# Inflamed ascending colon in pediatric Crohn's disease compared with non-IBD controls

Ascending colon biopsies were taken from macroscopically affected areas in children with Crohn's disease and compared with biopsies from children without inflammatory bowel disease. Quantification used a super-SILAC design, in which each tissue lysate is mixed with a heavy-labelled cell-line reference; the tissue-derived light signal is used here. Crohn's disease is a chronic, patchy transmural inflammation that can affect any part of the gut.

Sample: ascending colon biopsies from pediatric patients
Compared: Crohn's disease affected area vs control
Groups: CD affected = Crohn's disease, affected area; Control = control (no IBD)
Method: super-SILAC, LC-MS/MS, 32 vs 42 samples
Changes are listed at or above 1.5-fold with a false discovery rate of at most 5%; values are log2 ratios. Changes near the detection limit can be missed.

Of 2362 proteins compared, 192 were higher and 177 lower in “CD affected” than in “Control”.

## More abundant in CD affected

| gene | description | log2 ratio | replicates agreeing |
| --- | --- | --- | --- |
| DEFA3 | Neutrophil defensin 3 | +5.3 | 32/32 |
| ELANE | Neutrophil elastase | +5.0 | 27/28 |
| S100A8 | Protein S100-A8 | +4.8 | 32/32 |
| S100A9 | Protein S100-A9 | +4.6 | 32/32 |
| LTF | Lactotransferrin | +4.5 | 29/32 |
| MPO | Myeloperoxidase | +4.4 | 30/31 |
| HK3 | Hexokinase-3 | +4.1 | 18/19 |
| LYZ | Lysozyme C | +4.0 | 29/29 |
| GBP1 | Guanylate-binding protein 1 | +3.5 | 32/32 |
| CAMP | Cathelicidin antimicrobial peptide | +3.5 | 16/17 |
| ITGB2 | Integrin beta-2 | +3.5 | 28/29 |
| STAT1 | Signal transducer and activator of transcription 1-alpha/beta | +3.4 | 32/32 |
| BPI | Bactericidal permeability-increasing protein | +3.3 | 22/25 |
| NNMT | Nicotinamide N-methyltransferase | +3.3 | 15/16 |
| TNC | Tenascin | +2.9 | 14/16 |
| MNDA | Myeloid cell nuclear differentiation antigen | +2.9 | 27/29 |
| ALDOB | Fructose-bisphosphate aldolase B | +2.9 | 19/19 |
| REG1A | Lithostathine-1-alpha | +2.8 | 28/30 |
| AZU1 | Azurocidin | +2.7 | 22/23 |
| S100P | Protein S100-P | +2.6 | 29/32 |
| TAP2 | Antigen peptide transporter 2 | +2.6 | 28/29 |
| C4B | Complement C4-B | +2.4 | 29/31 |
| HP | Haptoglobin | +2.4 | 32/32 |
| STOM | Stomatin | +2.3 | 26/29 |
| REG3A | Regenerating islet-derived protein 3-alpha | +2.3 | 18/21 |
| FGB | Fibrinogen beta chain | +2.2 | 30/32 |
| CD163 | Scavenger receptor cysteine-rich type 1 protein M130 | +2.2 | 22/25 |
| SOD2 | Superoxide dismutase [Mn], mitochondrial | +2.2 | 28/32 |
| C4BPA | C4b-binding protein alpha chain | +2.2 | 27/27 |
| APOL2 | Apolipoprotein L2 | +2.2 | 24/29 |
| FMNL1 | Formin-like protein 1 | +2.2 | 15/16 |
| CD38 | ADP-ribosyl cyclase/cyclic ADP-ribose hydrolase 1 | +2.2 | 22/24 |
| DMBT1 | Scavenger receptor cysteine-rich domain-containing protein DMBT1 | +2.1 | 29/30 |
| BASP1 | Brain acid soluble protein 1 | +2.1 | 25/32 |
| TAP1 | Antigen peptide transporter 1 | +2.1 | 30/30 |
| CTSG | Cathepsin G | +2.0 | 27/30 |
| WARS1 | Tryptophan--tRNA ligase, cytoplasmic | +2.0 | 31/32 |
| TAPBP | Tapasin | +2.0 | 29/31 |
| CFB | Complement factor B | +1.9 | 28/31 |
| SEC11C | Signal peptidase complex catalytic subunit SEC11C | +1.9 | 18/21 |
| TYMP | Thymidine phosphorylase | +1.9 | 28/30 |
| PML | Protein PML | +1.8 | 26/30 |
| CFH | Complement factor H | +1.8 | 27/30 |
| CELF2 | CUGBP Elav-like family member 2 | +1.8 | 12/15 |
| NCF1/NCF1C/NCF1B | Neutrophil cytosol factor 1 | +1.8 | 17/17 |
| ERO1A | ERO1-like protein alpha | +1.8 | 29/31 |
| HK2 | Hexokinase-2 | +1.8 | 28/30 |
| FGA | Fibrinogen alpha chain | +1.7 | 30/32 |
| IGKV1-5 | Immunoglobulin kappa variable 1-5 | +1.6 | 20/24 |
| HLA-B | HLA class I histocompatibility antigen, B alpha chain | +1.6 | 28/31 |
| FGG | Fibrinogen gamma chain | +1.6 | 32/32 |
| ITIH4 | Inter-alpha-trypsin inhibitor heavy chain H4 | +1.6 | 23/30 |
| ASS1 | Argininosuccinate synthase | +1.6 | 26/29 |
| CASP1 | Caspase-1 | +1.5 | 29/31 |
| SERPINA3 | Alpha-1-antichymotrypsin | +1.5 | 28/32 |
| PSME2 | Proteasome activator complex subunit 2 | +1.5 | 30/32 |
| ANXA3 | Annexin A3 | +1.5 | 26/30 |
| PLA2G2A | Phospholipase A2, membrane associated | +1.4 | 21/24 |
| MZB1 | Marginal zone B- and B1-cell-specific protein | +1.4 | 28/32 |
| GCA | Grancalcin | +1.4 | 21/26 |
| TGOLN2 | Trans-Golgi network integral membrane protein 2 | +1.4 | 15/16 |
| GFUS | GDP-L-fucose synthase | +1.4 | 26/28 |
| PSMB9 | Proteasome subunit beta type-9 | +1.4 | 31/31 |
| UTRN | Utrophin | +1.4 | 18/20 |
| PTPRC | Receptor-type tyrosine-protein phosphatase C | +1.4 | 24/31 |
| CD74 | HLA class II histocompatibility antigen gamma chain | +1.4 | 25/29 |
| STAT3 | Signal transducer and activator of transcription 3 | +1.4 | 25/27 |
| HLA-A | HLA class I histocompatibility antigen, A alpha chain | +1.4 | 31/32 |
| FKBP5 | Peptidyl-prolyl cis-trans isomerase FKBP5 | +1.4 | 16/17 |
| DNAJC3 | DnaJ homolog subfamily C member 3 | +1.4 | 17/19 |
| ORM1 | Alpha-1-acid glycoprotein 1 | +1.4 | 24/31 |
| TBL2 | Transducin beta-like protein 2 | +1.3 | 25/28 |
| PNN | Pinin | +1.3 | 21/27 |
| ATP6V1H | V-type proton ATPase subunit H | +1.3 | 17/19 |
| ACSL1 | Long-chain-fatty-acid--CoA ligase 1 | +1.3 | 14/16 |
| IGF2R | Cation-independent mannose-6-phosphate receptor | +1.3 | 14/15 |
| RAB3D | Ras-related protein Rab-3D | +1.3 | 13/17 |
| PSMB10 | Proteasome subunit beta type-10 | +1.3 | 21/26 |
| ATP2A3 | Sarcoplasmic/endoplasmic reticulum calcium ATPase 3 | +1.3 | 23/26 |
| IFI30 | Gamma-interferon-inducible lysosomal thiol reductase | +1.3 | 23/29 |
| LAP3 | Cytosol aminopeptidase | +1.2 | 32/32 |
| NAGK | N-acetyl-D-glucosamine kinase | +1.2 | 27/30 |
| M6PR | Cation-dependent mannose-6-phosphate receptor | +1.2 | 20/22 |
| SDF2L1 | Stromal cell-derived factor 2-like protein 1 | +1.2 | 18/21 |
| SERPINB9 | Serpin B9 | +1.2 | 21/28 |
| LYN | Tyrosine-protein kinase Lyn | +1.2 | 22/26 |
| CARS1 | Cysteine--tRNA ligase, cytoplasmic | +1.2 | 22/28 |
| TBXAS1 | Thromboxane-A synthase | +1.2 | 16/19 |
| HCLS1 | Hematopoietic lineage cell-specific protein | +1.2 | 23/29 |
| C3 | Complement C3 | +1.2 | 30/32 |
| NPC2 | NPC intracellular cholesterol transporter 2 | +1.2 | 27/31 |
| SPCS1 | Signal peptidase complex subunit 1 | +1.2 | 18/21 |
| NUCB2 | Nucleobindin-2 | +1.2 | 22/27 |
| AP3S1 | AP-3 complex subunit sigma-1 | +1.2 | 21/25 |
| PLBD1 | Phospholipase B-like 1 | +1.2 | 16/22 |
| EIF3J | Eukaryotic translation initiation factor 3 subunit J | +1.2 | 23/27 |
| CSRP2 | Cysteine and glycine-rich protein 2 | +1.1 | 20/23 |
| IFI16 | Gamma-interferon-inducible protein 16 | +1.1 | 22/27 |
| PYCR1 | Pyrroline-5-carboxylate reductase 1, mitochondrial | +1.1 | 22/28 |
| OLFM4 | Olfactomedin-4 | +1.1 | 25/29 |
| ICAM1 | Intercellular adhesion molecule 1 | +1.1 | 24/26 |
| FAM3D | Protein FAM3D | +1.1 | 22/26 |
| IL18 | Interleukin-18 | +1.1 | 18/22 |
| REG4 | Regenerating islet-derived protein 4 | +1.1 | 20/26 |
| IGKV2D-28/IGKV2D-40 | Immunoglobulin kappa variable 2D-28 | +1.1 | 26/30 |
| IGHM | Immunoglobulin heavy constant mu | +1.1 | 26/32 |
| TGFBI | Transforming growth factor-beta-induced protein ig-h3 | +1.1 | 25/30 |
| CTSH | Pro-cathepsin H | +1.1 | 24/27 |
| DNAJB11 | DnaJ homolog subfamily B member 11 | +1.1 | 22/26 |
| PRDX4 | Peroxiredoxin-4 | +1.0 | 28/32 |
| MANF | Mesencephalic astrocyte-derived neurotrophic factor | +1.0 | 32/32 |
| RANGAP1 | Ran GTPase-activating protein 1 | +1.0 | 24/29 |
| MYDGF | Myeloid-derived growth factor | +1.0 | 28/30 |
| ISG15 | Ubiquitin-like protein ISG15 | +1.0 | 21/26 |
| SEC24A | Protein transport protein Sec24A | +1.0 | 20/24 |
| ABHD14B | Putative protein-lysine deacylase ABHD14B | +1.0 | 21/29 |
| LCP1 | Plastin-2 | +1.0 | 31/32 |
| GALNT7 | N-acetylgalactosaminyltransferase 7 | +1.0 | 22/29 |
| CLU | Clusterin | +1.0 | 23/30 |
| RHOG | Rho-related GTP-binding protein RhoG | +1.0 | 24/28 |
| SAMHD1 | Deoxynucleoside triphosphate triphosphohydrolase SAMHD1 | +1.0 | 29/32 |
| LMAN1 | Protein ERGIC-53 | +1.0 | 30/32 |
| TMX1 | Thioredoxin-related transmembrane protein 1 | +1.0 | 29/31 |
| SPCS2 | Signal peptidase complex subunit 2 | +1.0 | 27/31 |
| CLIC4 | Chloride intracellular channel protein 4 | +1.0 | 21/26 |
| PRPF31 | U4/U6 small nuclear ribonucleoprotein Prp31 | +1.0 | 20/21 |
| RNF213 | E3 ubiquitin-protein ligase RNF213 | +0.9 | 20/24 |
| ADAR | Double-stranded RNA-specific adenosine deaminase | +0.9 | 27/31 |
| AP3B1 | AP-3 complex subunit beta-1 | +0.9 | 18/22 |
| FLOT1 | Flotillin-1 | +0.9 | 16/19 |
| PDXK | Pyridoxal kinase | +0.9 | 17/19 |
| RCN1 | Reticulocalbin-1 | +0.9 | 30/32 |
| PSME1 | Proteasome activator complex subunit 1 | +0.9 | 32/32 |
| SERPINA1 | Alpha-1-antitrypsin | +0.9 | 29/32 |
| SQSTM1 | Sequestosome-1 | +0.9 | 19/19 |
| SLC3A2 | Amino acid transporter heavy chain SLC3A2 | +0.9 | 26/29 |
| RDX | Radixin | +0.9 | 23/28 |
| PAK2 | Serine/threonine-protein kinase PAK 2 | +0.9 | 23/30 |
| FN1 | Fibronectin | +0.9 | 25/30 |
| CDV3 | Protein CDV3 homolog | +0.9 | 24/28 |
| GMFG | Glia maturation factor gamma | +0.9 | 24/27 |
| GSPT1 | Eukaryotic peptide chain release factor GTP-binding subunit ERF3A | +0.9 | 26/31 |
| HLA-DRB1 | HLA class II histocompatibility antigen, DRB1 beta chain | +0.9 | 21/27 |
| TMED9 | Transmembrane emp24 domain-containing protein 9 | +0.9 | 29/31 |
| CP | Ceruloplasmin | +0.9 | 28/32 |
| CNN2 | Calponin-2 | +0.9 | 22/29 |
| MYCBP | c-Myc-binding protein | +0.9 | 16/16 |
| NAMPT | Nicotinamide phosphoribosyltransferase | +0.9 | 27/31 |
| CORO1A | Coronin-1A | +0.9 | 26/32 |
| SEC62 | Translocation protein SEC62 | +0.9 | 16/21 |
| PTPN6 | Tyrosine-protein phosphatase non-receptor type 6 | +0.8 | 26/28 |
| TMA7 | Translation machinery-associated protein 7 | +0.8 | 20/28 |
| PPIL1 | Peptidyl-prolyl cis-trans isomerase-like 1 | +0.8 | 20/26 |
| SUMO1 | Small ubiquitin-related modifier 1 | +0.8 | 26/30 |
| CKAP4 | Cytoskeleton-associated protein 4 | +0.8 | 31/32 |
| ZYX | Zyxin | +0.8 | 25/30 |
| TXNDC5 | Thioredoxin domain-containing protein 5 | +0.8 | 28/32 |
| RAC2 | Ras-related C3 botulinum toxin substrate 2 | +0.8 | 24/28 |
| CEACAM5 | Cell adhesion molecule CEACAM5 | +0.8 | 23/30 |
| IGHG2 | Immunoglobulin heavy constant gamma 2 | +0.8 | 23/32 |
| TXNL1 | Thioredoxin-like protein 1 | +0.8 | 24/30 |
| PGD | 6-phosphogluconate dehydrogenase, decarboxylating | +0.8 | 29/32 |
| ERAP1 | Endoplasmic reticulum aminopeptidase 1 | +0.8 | 24/31 |
| CNPY2 | Protein canopy homolog 2 | +0.8 | 28/32 |
| HDLBP | Vigilin | +0.8 | 28/32 |
| ARF4 | ADP-ribosylation factor 4 | +0.7 | 29/32 |
| SRP68 | Signal recognition particle subunit SRP68 | +0.7 | 22/31 |
| SEC61A1 | Protein transport protein Sec61 subunit alpha isoform 1 | +0.7 | 25/31 |
| GNG5 | Guanine nucleotide-binding protein G(I)/G(S)/G(O) subunit gamma-5 | +0.7 | 21/23 |
| HM13 | Signal peptide peptidase | +0.7 | 27/32 |
| RRP12 | RRP12-like protein | +0.7 | 16/20 |
| LDHA | L-lactate dehydrogenase A chain | +0.7 | 30/32 |
| HPX | Hemopexin | +0.7 | 24/31 |
| ETF1 | Eukaryotic peptide chain release factor subunit 1 | +0.7 | 20/26 |
| TPT1 | Translationally-controlled tumor protein | +0.7 | 28/32 |
| COPB1 | Coatomer subunit beta | +0.7 | 29/31 |
| SSR1 | Translocon-associated protein subunit alpha | +0.7 | 26/31 |
| B2M | Beta-2-microglobulin | +0.7 | 27/32 |
| PGM3 | Phosphoacetylglucosamine mutase | +0.7 | 21/26 |
| FHL2 | Four and a half LIM domains protein 2 | +0.7 | 21/29 |
| ACTR3 | Actin-related protein 3 | +0.6 | 28/32 |
| MAPRE1 | Microtubule-associated protein RP/EB family member 1 | +0.6 | 25/30 |
| CARM1 | Histone-arginine methyltransferase CARM1 | +0.6 | 21/22 |
| EIF4B | Eukaryotic translation initiation factor 4B | +0.6 | 25/31 |
| ABCF1 | ATP-binding cassette sub-family F member 1 | +0.6 | 23/26 |
| HAT1 | Histone acetyltransferase type B catalytic subunit | +0.6 | 22/23 |
| PCNP | PEST proteolytic signal-containing nuclear protein | +0.6 | 22/27 |
| LRRFIP1 | Leucine-rich repeat flightless-interacting protein 1 | +0.6 | 19/25 |
| HYOU1 | Hypoxia up-regulated protein 1 | +0.6 | 28/32 |
| CALU | Calumenin | +0.6 | 21/30 |
| P4HB | Protein disulfide-isomerase | +0.6 | 31/32 |
| SUB1 | Activated RNA polymerase II transcriptional coactivator p15 | +0.6 | 26/32 |

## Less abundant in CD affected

| gene | name | log2 ratio | replicates agreeing |
| --- | --- | --- | --- |
| HMGCS2 | Hydroxymethylglutaryl-CoA synthase, mitochondrial | -3.2 | 19/19 |
| FUCA1 | Tissue alpha-L-fucosidase | -2.6 | 24/25 |
| ITLN1 | Intelectin-1 | -2.5 | 27/30 |
| AKR1B10 | Aldo-keto reductase family 1 member B10 | -2.4 | 30/30 |
| CLCA1 | Calcium-activated chloride channel regulator 1 | -2.2 | 27/31 |
| CES2 | Cocaine esterase | -1.9 | 18/22 |
| ANPEP | Aminopeptidase N | -1.8 | 27/29 |
| SELENBP1 | Methanethiol oxidase | -1.8 | 31/32 |
| NDUFB8 | NADH dehydrogenase [ubiquinone] 1 beta subcomplex subunit 8, mitochondrial | -1.8 | 11/13 |
| TST | Thiosulfate sulfurtransferase | -1.8 | 29/32 |
| SIAE | Sialate O-acetylesterase | -1.8 | 20/23 |
| AHCYL2 | Adenosylhomocysteinase 3 | -1.7 | 30/31 |
| NDUFS1 | NADH-ubiquinone oxidoreductase 75 kDa subunit, mitochondrial | -1.7 | 27/29 |
| CIAO2A | Cytosolic iron-sulfur assembly component 2A | -1.7 | 10/10 |
| NDUFS6 | NADH dehydrogenase [ubiquinone] iron-sulfur protein 6, mitochondrial | -1.7 | 21/27 |
| TMT1B | Thiol S-methyltransferase TMT1B | -1.6 | 9/10 |
| MYO1D | Unconventional myosin-Id | -1.6 | 30/31 |
| ADH1C | Alcohol dehydrogenase 1C | -1.6 | 28/31 |
| AOC3 | Amine oxidase [copper-containing] 3 | -1.6 | 20/23 |
| ACSF2 | Medium-chain acyl-CoA ligase ACSF2, mitochondrial | -1.5 | 9/12 |
| SLC16A1 | Monocarboxylate transporter 1 | -1.5 | 15/19 |
| NMES1 | Normal mucosa of esophagus-specific gene 1 protein | -1.5 | 19/23 |
| CSNK1A1 | Casein kinase I isoform alpha | -1.5 | 16/19 |
| CMBL | Carboxymethylenebutenolidase homolog | -1.5 | 26/30 |
| PGM5 | Phosphoglucomutase-like protein 5 | -1.5 | 15/17 |
| NQO1 | NAD(P)H dehydrogenase [quinone] 1 | -1.5 | 22/25 |
| CKB | Creatine kinase B-type | -1.4 | 28/32 |
| NDUFA9 | NADH dehydrogenase [ubiquinone] 1 alpha subcomplex subunit 9, mitochondrial | -1.4 | 26/26 |
| PSMB6 | Proteasome subunit beta type-6 | -1.4 | 28/32 |
| HSD17B2 | 17-beta-hydroxysteroid dehydrogenase type 2 | -1.4 | 9/10 |
| MYH11 | Myosin-11 | -1.4 | 28/32 |
| SUCLG2 | Succinate--CoA ligase [GDP-forming] subunit beta, mitochondrial | -1.4 | 28/32 |
| LGALS3 | Galectin-3 | -1.4 | 29/32 |
| SLC26A2 | Sulfate transporter | -1.4 | 7/8 |
| NDUFS2 | NADH dehydrogenase [ubiquinone] iron-sulfur protein 2, mitochondrial | -1.4 | 25/27 |
| ACO2 | Aconitate hydratase, mitochondrial | -1.4 | 31/32 |
| LGALS4 | Galectin-4 | -1.4 | 27/31 |
| QPRT | Nicotinate-nucleotide pyrophosphorylase [carboxylating] | -1.4 | 13/14 |
| CA2 | Carbonic anhydrase 2 | -1.4 | 30/32 |
| OGN | Mimecan | -1.4 | 16/21 |
| NDUFV1 | NADH dehydrogenase [ubiquinone] flavoprotein 1, mitochondrial | -1.3 | 22/26 |
| NDUFA7 | NADH dehydrogenase [ubiquinone] 1 alpha subcomplex subunit 7 | -1.3 | 19/21 |
| DHRS11 | Dehydrogenase/reductase SDR family member 11 | -1.3 | 10/13 |
| NDUFB6 | NADH dehydrogenase [ubiquinone] 1 beta subcomplex subunit 6 | -1.3 | 16/19 |
| CPT2 | Carnitine O-palmitoyltransferase 2, mitochondrial | -1.3 | 25/27 |
| ACSL5 | Long-chain-fatty-acid--CoA ligase 5 | -1.3 | 23/29 |
| RNASET2 | Ribonuclease T2 | -1.3 | 14/19 |
| EHD2 | EH domain-containing protein 2 | -1.3 | 20/25 |
| IQGAP2 | Ras GTPase-activating-like protein IQGAP2 | -1.3 | 20/26 |
| NDUFA6 | NADH dehydrogenase [ubiquinone] 1 alpha subcomplex subunit 6 | -1.2 | 16/21 |
| HNMT | Histamine N-methyltransferase | -1.2 | 18/21 |
| MAOA | Amine oxidase [flavin-containing] A | -1.2 | 26/32 |
| ALDH3A2 | Aldehyde dehydrogenase family 3 member A2 | -1.2 | 21/24 |
| ALDH1B1 | Aldehyde dehydrogenase X, mitochondrial | -1.2 | 25/28 |
| MPST | 3-mercaptopyruvate sulfurtransferase | -1.2 | 27/31 |
| POSTN | Periostin | -1.2 | 26/29 |
| NDUFA13 | NADH dehydrogenase [ubiquinone] 1 alpha subcomplex subunit 13 | -1.2 | 20/22 |
| CKMT1A | Creatine kinase U-type, mitochondrial | -1.2 | 26/31 |
| ACADS | Short-chain specific acyl-CoA dehydrogenase, mitochondrial | -1.2 | 22/26 |
| LGALS3BP | Galectin-3-binding protein | -1.2 | 26/30 |
| VPS29 | Vacuolar protein sorting-associated protein 29 | -1.2 | 21/28 |
| SPTLC1 | Serine palmitoyltransferase 1 | -1.2 | 13/17 |
| NDUFA5 | NADH dehydrogenase [ubiquinone] 1 alpha subcomplex subunit 5 | -1.2 | 24/31 |
| FH | Fumarate hydratase, mitochondrial | -1.2 | 26/31 |
| ABHD11 | sn-1-specific diacylglycerol lipase ABHD11 | -1.2 | 15/17 |
| HIBCH | 3-hydroxyisobutyryl-CoA hydrolase, mitochondrial | -1.1 | 21/26 |
| LGMN | Legumain | -1.1 | 15/16 |
| RPL21 | Large ribosomal subunit protein eL21 | -1.1 | 23/32 |
| HSD11B2 | 11-beta-hydroxysteroid dehydrogenase type 2 | -1.1 | 18/21 |
| CD9 | CD9 antigen | -1.1 | 27/30 |
| TXN | Thioredoxin | -1.1 | 23/31 |
| PAPSS2 | Bifunctional 3'-phosphoadenosine 5'-phosphosulfate synthase 2 | -1.1 | 23/31 |
| UGDH | UDP-glucose 6-dehydrogenase | -1.1 | 31/32 |
| MGST1 | Microsomal glutathione S-transferase 1 | -1.1 | 21/24 |
| NDUFA2 | NADH dehydrogenase [ubiquinone] 1 alpha subcomplex subunit 2 | -1.1 | 18/22 |
| GPA33 | Cell surface A33 antigen | -1.1 | 26/31 |
| SDHA | Succinate dehydrogenase [ubiquinone] flavoprotein subunit, mitochondrial | -1.1 | 27/32 |
| UQCRQ | Cytochrome b-c1 complex subunit 8 | -1.1 | 26/30 |
| ETHE1 | Persulfide dioxygenase ETHE1, mitochondrial | -1.1 | 26/31 |
| CYCS | Cytochrome c | -1.1 | 22/28 |
| UGT2B17 | UDP-glucuronosyltransferase 2B17 | -1.1 | 23/31 |
| EPHX1 | Epoxide hydrolase 1 | -1.1 | 22/23 |
| GLOD4 | Glyoxalase domain-containing protein 4 | -1.1 | 27/31 |
| THEM6 | Protein THEM6 | -1.1 | 11/14 |
| SDHB | Succinate dehydrogenase [ubiquinone] iron-sulfur subunit, mitochondrial | -1.1 | 24/30 |
| FBLIM1 | Filamin-binding LIM protein 1 | -1.1 | 13/16 |
| SRI | Sorcin | -1.0 | 26/31 |
| COX7A2L | Cytochrome c oxidase subunit 7A2-like, mitochondrial | -1.0 | 10/11 |
| CPT1A | Carnitine O-palmitoyltransferase 1, liver isoform | -1.0 | 25/32 |
| CA1 | Carbonic anhydrase 1 | -1.0 | 23/32 |
| ATP1B1 | Sodium/potassium-transporting ATPase subunit beta-1 | -1.0 | 24/31 |
| BSG | Basigin | -1.0 | 28/32 |
| ACOX1 | Peroxisomal acyl-coenzyme A oxidase 1 | -1.0 | 20/24 |
| PLD3 | 5'-3' exonuclease PLD3 | -1.0 | 20/24 |
| NDUFB9 | NADH dehydrogenase [ubiquinone] 1 beta subcomplex subunit 9 | -1.0 | 23/24 |
| TPSAB1/TPSB2 | Tryptase alpha/beta-1 | -1.0 | 23/31 |
| NDUFS8 | NADH dehydrogenase [ubiquinone] iron-sulfur protein 8, mitochondrial | -1.0 | 23/26 |
| PCCB | Propionyl-CoA carboxylase beta chain, mitochondrial | -1.0 | 17/19 |
| GUSB | Beta-glucuronidase | -1.0 | 13/17 |
| HSD17B11 | Estradiol 17-beta-dehydrogenase 11 | -1.0 | 21/29 |
| PPIF | Peptidyl-prolyl cis-trans isomerase F, mitochondrial | -0.9 | 19/24 |
| COX6C | Cytochrome c oxidase subunit 6C | -0.9 | 26/30 |
| COX6B1 | Cytochrome c oxidase subunit 6B1 | -0.9 | 18/25 |
| GSTM3 | Glutathione S-transferase Mu 3 | -0.9 | 22/25 |
| FABP5 | Fatty acid-binding protein 5 | -0.9 | 29/32 |
| VIL1 | Villin-1 | -0.9 | 28/32 |
| TTC38 | Tetratricopeptide repeat protein 38 | -0.9 | 18/20 |
| SUCLG1 | Succinate--CoA ligase [ADP/GDP-forming] subunit alpha, mitochondrial | -0.9 | 27/32 |
| IVD | Isovaleryl-CoA dehydrogenase, mitochondrial | -0.9 | 18/22 |
| FCGBP | IgGFc-binding protein | -0.9 | 27/31 |
| AGL | Glycogen debranching enzyme | -0.9 | 15/19 |
| CAVIN1 | Caveolae-associated protein 1 | -0.9 | 25/28 |
| MYO1C | Unconventional myosin-Ic | -0.9 | 24/32 |
| PKP2 | Plakophilin-2 | -0.9 | 27/31 |
| NDUFS7 | NADH dehydrogenase [ubiquinone] iron-sulfur protein 7, mitochondrial | -0.9 | 18/24 |
| CD46 | Membrane cofactor protein | -0.9 | 16/20 |
| PTGR1 | Prostaglandin reductase 1 | -0.9 | 15/20 |
| UQCRH | Cytochrome b-c1 complex subunit 6, mitochondrial | -0.9 | 27/28 |
| PSMB7 | Proteasome subunit beta type-7 | -0.9 | 18/24 |
| DDAH1 | N(G),N(G)-dimethylarginine dimethylaminohydrolase 1 | -0.9 | 27/29 |
| RETSAT | All-trans-retinol 13,14-reductase | -0.9 | 15/18 |
| COX5B | Cytochrome c oxidase subunit 5B, mitochondrial | -0.9 | 27/32 |
| AFG3L2 | Mitochondrial inner membrane m-AAA protease component AFG3L2 | -0.8 | 20/27 |
| COX7A2 | Cytochrome c oxidase subunit 7A2, mitochondrial | -0.8 | 23/32 |
| MYLK | Myosin light chain kinase, smooth muscle | -0.8 | 21/27 |
| NAPRT | Nicotinate phosphoribosyltransferase | -0.8 | 20/26 |
| FAM162A | Protein FAM162A | -0.8 | 20/26 |
| CTSZ | Cathepsin Z | -0.8 | 29/32 |
| BCAT2 | Branched-chain-amino-acid aminotransferase, mitochondrial | -0.8 | 13/15 |
| PPT1 | Palmitoyl-protein thioesterase 1 | -0.8 | 15/21 |
| MT-ATP8 | ATP synthase F(0) complex subunit 8 | -0.8 | 25/30 |
| FLNC | Filamin-C | -0.8 | 20/24 |
| DCN | Decorin | -0.8 | 26/32 |
| HSDL2 | Hydroxysteroid dehydrogenase-like protein 2 | -0.8 | 19/27 |
| TPM2 | Tropomyosin beta chain | -0.8 | 26/32 |
| DSP | Desmoplakin | -0.8 | 26/32 |
| CTSC | Dipeptidyl peptidase 1 | -0.8 | 21/28 |
| ATP1A1 | Sodium/potassium-transporting ATPase subunit alpha-1 | -0.8 | 31/32 |
| PPA2 | Inorganic pyrophosphatase 2, mitochondrial | -0.8 | 22/27 |
| CBR1 | Carbonyl reductase [NADPH] 1 | -0.8 | 27/31 |
| ECH1 | Delta(3,5)-Delta(2,4)-dienoyl-CoA isomerase, mitochondrial | -0.8 | 29/32 |
| ARFIP1 | Arfaptin-1 | -0.8 | 22/28 |
| ARPC1A | Actin-related protein 2/3 complex subunit 1A | -0.8 | 16/21 |
| UQCRC2 | Cytochrome b-c1 complex subunit 2, mitochondrial | -0.8 | 27/32 |
| PIGR | Polymeric immunoglobulin receptor | -0.8 | 26/32 |
| COX5A | Cytochrome c oxidase subunit 5A, mitochondrial | -0.7 | 27/32 |
| FLNB | Filamin-B | -0.7 | 29/32 |
| ACADM | Medium-chain specific acyl-CoA dehydrogenase, mitochondrial | -0.7 | 22/28 |
| CTSA | Lysosomal protective protein | -0.7 | 23/29 |
| TPM1 | Tropomyosin 1 | -0.7 | 21/29 |
| ACAT1 | Acetyl-CoA acetyltransferase, mitochondrial | -0.7 | 27/32 |
| LUM | Lumican | -0.7 | 24/32 |
| HNRNPAB | Heterogeneous nuclear ribonucleoprotein A/B | -0.7 | 31/32 |
| SULT1A3 | Sulfotransferase 1A3 | -0.7 | 23/31 |
| DDAH2 | Putative hydrolase DDAH2 | -0.7 | 24/27 |
| TF | Serotransferrin | -0.7 | 25/32 |
| CPA3 | Mast cell carboxypeptidase A | -0.7 | 17/23 |
| NIPSNAP1 | Protein NipSnap homolog 1 | -0.7 | 25/31 |
| LIN7C | Protein lin-7 homolog C | -0.7 | 21/29 |
| CRYAB | Alpha-crystallin B chain | -0.6 | 11/13 |
| UBR4 | E3 ubiquitin-protein ligase UBR4 | -0.6 | 13/17 |
| H1-0 | Histone H1.0 | -0.6 | 23/32 |
| COX4I1 | Cytochrome c oxidase subunit 4 isoform 1, mitochondrial | -0.6 | 28/32 |
| HADHA | Trifunctional enzyme subunit alpha, mitochondrial | -0.6 | 26/32 |
| FHL1 | Four and a half LIM domains protein 1 | -0.6 | 24/32 |
| LRPPRC | Leucine-rich PPR motif-containing protein, mitochondrial | -0.6 | 27/32 |
| A2M | Alpha-2-macroglobulin | -0.6 | 26/32 |
| GOT1 | Aspartate aminotransferase, cytoplasmic | -0.6 | 24/32 |
| CTNND1 | Catenin delta-1 | -0.6 | 25/32 |
| ALDH1A1 | Aldehyde dehydrogenase 1A1 | -0.6 | 29/32 |
| ALDH7A1 | Alpha-aminoadipic semialdehyde dehydrogenase | -0.6 | 22/31 |
| UGP2 | UTP--glucose-1-phosphate uridylyltransferase | -0.6 | 24/32 |
| EPCAM | Epithelial cell adhesion molecule | -0.6 | 28/32 |
| KRT20 | Keratin, type I cytoskeletal 20 | -0.6 | 27/32 |
| B4DLN1 | Mitochondrial dicarboxylate carrier | -0.6 | 25/32 |
| HSPB1 | Heat shock protein beta-1 | -0.6 | 26/32 |
| ACADVL | Very long-chain specific acyl-CoA dehydrogenase, mitochondrial | -0.6 | 26/32 |

Neutrophil granule proteins (DEFA3, ELANE, MPO, LTF, AZU1, CAMP, BPI) and interferon-inducible proteins (STAT1, GBP1, TAP2, HLA-B) rise strongly. Several complex I subunits (NDUFS1, NDUFS6, NDUFB8, NDUFA9), ketogenic HMGCS2 and creatine kinase B fall, consistent with reduced epithelial energy metabolism. Much of the increase reflects infiltrating neutrophils and plasma exudate (haptoglobin, fibrinogen, ORM1) rather than changes within epithelial cells.